**Eukaryotic translation initiation factor 5B (eif5b) in Danio rerio [A0A8M1QHW9]**

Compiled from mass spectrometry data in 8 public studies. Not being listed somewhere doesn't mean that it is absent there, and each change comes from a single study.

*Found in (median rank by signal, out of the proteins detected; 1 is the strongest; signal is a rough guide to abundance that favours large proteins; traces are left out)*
* PAC2 cells — rank 890 of 6400 (1 study)
* liver — rank 1100 of 5200 (1 study)
* larva — rank 1500 of 6000 (1 study)
* embryo — rank 1600 of 4600 (2 studies, 1000 to 2100)
* larval trunk — rank 1800 of 5700 (1 study)
* sperm — rank 2100 of 4700 (1 study)
* atrium — rank 2900 of 5300 (1 study)
* ventricle — rank 2900 of 5000 (1 study)